Title: fusA translation elongation factor G in Azotobacter vinelandii

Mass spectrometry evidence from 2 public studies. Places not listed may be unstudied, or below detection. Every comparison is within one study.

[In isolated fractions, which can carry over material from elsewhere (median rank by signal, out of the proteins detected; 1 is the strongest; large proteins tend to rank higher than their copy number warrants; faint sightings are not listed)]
* cultured cells, cytoplasm  no. 33 of 750 (1 study)
* cultured cells, outer membrane  no. 58 of 430 (1 study)
* cultured cells, partially purified extract  no. 300 of 1300 (1 study)